Protein changes after 24 h of spermidine starvation in Leishmania donovani spermidine synthase-deletion promastigotes

Spermidine synthase makes spermidine from putrescine. Leishmania donovani promastigotes lacking this enzyme were grown with spermidine, washed into spermidine-free medium, and after 24 h compared with cells collected just before the switch. These mutants keep their putrescine stores and slow their growth gradually rather than stopping at once.

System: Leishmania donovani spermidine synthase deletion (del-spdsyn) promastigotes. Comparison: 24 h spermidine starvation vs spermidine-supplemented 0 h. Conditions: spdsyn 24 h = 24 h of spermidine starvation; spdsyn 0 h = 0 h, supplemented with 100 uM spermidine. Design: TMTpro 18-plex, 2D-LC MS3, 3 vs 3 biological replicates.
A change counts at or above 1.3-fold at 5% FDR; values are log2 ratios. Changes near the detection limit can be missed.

Of 5908 proteins tested, 48 were higher and 30 lower in “spdsyn 24 h” than in “spdsyn 0 h”.

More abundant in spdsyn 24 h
LDBPK_151300b, IQ calmodulin-binding motif family protein [E9BCG9] | +4.5, q=0.004
LDBPK_231750, Ciliary basal body-associated, B9 family protein [E9BGI9] | +4.3, q=0.01
LDBPK_091050, Chorein N-terminal domain-containing protein [E9B9Z1] | +3.4, q=0.0004
LDBPK_352690, Uncharacterized protein [E9BSD9] | +3.3, q=0.003
LDBPK_091170, Uncharacterized protein [E9BA02] | +2.6, q=0.003
LDBPK_280850, Putative dual-specificity protein phosphatase, putative [E9BKC3] | +2.4, q=0.003
LDBPK_281250, Long-chain-fatty-acid-coA ligase protein,putative [E9BJJ6] | +2.2, q=0.004
LDBPK_282560, WW domain-containing protein [E9BJX6] | +1.8, q=0.004
LDBPK_303160, S-adenosylmethionine decarboxylase proenzyme-like, putative [E9BM59] | +1.6, q=0.01
LDBPK_362780, Methyltransf_11 domain-containing protein [E9BTY7] | +1.4, q=0.006
LDBPK_270340, TSNAXIP1_N domain-containing protein [E9BIW8] | +1.3, q=0.02
LDBPK_120330, PUM-HD domain-containing protein [E9BB13] | +1.1, q=0.003
LDBPK_270330, Uncharacterized protein [E9BIW7] | +1.1, q=0.04
LDBPK_231110, Uncharacterized protein [E9BGC9] | +1.0, q=0.02
LDBPK_010130, Uncharacterized protein [E9B777] | +0.9, q=0.02
LDBPK_303140, Uncharacterized protein [E9BM57] | +0.9, q=0.04
LDBPK_071010, Uncharacterized protein [E9B992] | +0.9, q=0.01
LDBPK_131560, Uncharacterized protein [E9BBL9] | +0.9, q=0.02
LDBPK_290640, ATP-binding cassette protein subfamily A, member 10, putative [E9BKL0] | +0.9, q=0.01
LDBPK_250110, Uncharacterized protein [E9BHB5] | +0.9, q=0.004
LDBPK_342510, Guanine nucleotide-binding protein subunit beta-like protein [E9BR49] | +0.8, q=0.03
LDBPK_354710, Coiled-coil domain-containing protein 86 [E9BSZ0] | +0.8, q=0.005
LDBPK_322820, VASt domain-containing protein [E9BP33] | +0.8, q=0.003
LDBPK_242320, Hypothetical predicted multi-pass transmembrane protein [E9BH93] | +0.8, q=0.005
LDBPK_301630, Ferric reductase, putative [E9BLQ6] | +0.7, q=0.02
LDBPK_311550, Uncharacterized protein [E9BMS9] | +0.7, q=0.01
LDBPK_330070, Uncharacterized protein [E9BPT6] | +0.7, q=0.004
LDBPK_340830, Serine/threonine-protein phosphatase [E9BQN6] | +0.7, q=0.01
LDBPK_362110, Uncharacterized protein [E9BTS0] | +0.6, q=0.004
LDBPK_242340, Fatty-acid desaturase, putative [E9BH95] | +0.6, q=0.02
LDBPK_283230, Uncharacterized protein [E9BK38] | +0.6, q=0.02
LDBPK_353960, Uncharacterized protein [E9BSR6] | +0.6, q=0.02
LDBPK_290710, RNA-binding protein, putative [E9BKL7] | +0.6, q=0.009
LDBPK_261530, Trifunctional enzyme alpha subunit, mitochondrial-like protein [E9BIG5] | +0.5, q=0.008
LDBPK_282180, Protein DPCD [E9BJT9] | +0.5, q=0.02
LDBPK_211970, Rad60-SLD_2 domain-containing protein [E9BFI3] | +0.5, q=0.02
LDBPK_161730, Nop domain-containing protein [E9BD24] | +0.5, q=0.009
LDBPK_331240, 33 kDa inner dynein arm light chain, axonemal, putative [E9BQ55] | +0.5, q=0.03
LDBPK_321660, Mannose-6-phosphate isomerase [E9BNR9] | +0.5, q=0.004
LDBPK_141450, Inositol-3-phosphate synthase [E9BC27] | +0.5, q=0.02
LDBPK_030830, Uncharacterized protein [E9B7V3] | +0.5, q=0.02
LDBPK_140530, HYPK_UBA domain-containing protein [E9BBT8] | +0.5, q=0.02
LDBPK_080650, Amastin surface glycofamily protein [E9B9H0] | +0.4, q=0.02
LDBPK_240600, Uncharacterized protein [E9BGS2] | +0.4, q=0.01
LDBPK_292420, Enoyl-CoA hydratase/isomerase-like protein [E9BL39] | +0.4, q=0.04
LDBPK_270610, Stress-response A/B barrel domain-containing protein [E9BIZ4] | +0.4, q=0.01
LDBPK_110660, Uncharacterized protein [E9BAQ4] | +0.4, q=0.01
LDBPK_210730, Metallo-beta-lactamase family-like protein [E9BF58] | +0.4, q=0.03

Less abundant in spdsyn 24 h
LDBPK_331550, RRM domain-containing protein [E9BQ86] | -1.6, q=0.01
LDBPK_282050, Zinc transporter, putative [E9BJS6] | -1.5, q=0.003
LDBPK_220100, Amino acid permease, putative [E9BFM9] | -1.2, q=0.004
LDBPK_291610, Nodulin-like family protein [E9BKV9] | -1.0, q=0.05
LDBPK_020710, Peptidyl-dipeptidase, putative [E9B7L8] | -0.8, q=0.03
LDBPK_140470, Cystathionine beta-lyase-like protein [E9BBT2] | -0.7, q=0.003
LDBPK_101440, Phosphate transporter [E9BAI6] | -0.7, q=0.03
LDBPK_311850, Amino acid permease [E9BMV8] | -0.6, q=0.02
LDBPK_240780, Malic enzyme [E9BGU0] | -0.6, q=0.02
LDBPK_310010, 5-methyltetrahydropteroyltriglutamate--homocysteine S-methyltransferase [E9BMC4] | -0.6, q=0.04
LDBPK_170990, META domain-containing protein [E9BDC0] | -0.6, q=0.04
LDBPK_101370, Uncharacterized protein [E9BAH9] | -0.5, q=0.03
LDBPK_292560, Heat shock protein 20, putative [E9BL53] | -0.5, q=0.02
LDBPK_313050, Squalene synthase [E9BN75] | -0.5, q=0.01
LDBPK_301440, N-acyl-L-amino acid amidohydrolase, putative [E9BLN7] | -0.5, q=0.009
LDBPK_260360, TPR repeat/Tetratricopeptide repeat, putative [E9BI49] | -0.5, q=0.02
LDBPK_241710, Fatty acyl-CoA reductase [E9BH33] | -0.5, q=0.01
LDBPK_302230, DUF155 domain-containing protein [E9BLW6] | -0.5, q=0.03
LDBPK_231560, Lathosterol oxidase-like protein [E9BGH0] | -0.5, q=0.03
LDBPK_071340, Amino acid transporter, putative [E9B9C1] | -0.5, q=0.03
LDBPK_110630, Aminopeptidase, putative [E9BAQ1] | -0.5, q=0.02
LDBPK_313250, Phosphatidylethanolaminen-methyltransferase-lik e protein [E9BN95] | -0.4, q=0.01
LDBPK_282370, Glycoprotein 96-92, putative [E9BJV8] | -0.4, q=0.02
LDBPK_170120, ATP pyrophosphate-lyase [E9BD36] | -0.4, q=0.03
LDBPK_251850, 3-oxo-5-alpha-steroid 4-dehydrogenase, putative [E9BHT9] | -0.4, q=0.04
LDBPK_323820, 3-hydroxyisobutyryl-coenzyme a hydrolase-like protein [E9BPD2] | -0.4, q=0.004
LDBPK_366560, Glucose transporter, lmgt1 [E9BV12] | -0.4, q=0.02
LDBPK_201320, Calpain-like cysteine peptidase, putative [E9BET1] | -0.4, q=0.03
LDBPK_362050, Mismatch repair protein MSH8, putative [E9BTR4] | -0.4, q=0.01
LDBPK_260040, Glycine cleavage system P protein [E9BI16] | -0.4, q=0.02

The strongest increases are in an IQ calmodulin-binding protein and a ciliary basal-body B9 family protein, and a protein annotated as S-adenosylmethionine decarboxylase proenzyme-like, the regulatory partner of the polyamine-synthesis enzyme in trypanosomatids, rises about threefold. Decreases are fewer and smaller, led by an RRM domain protein, a zinc transporter and amino acid permeases.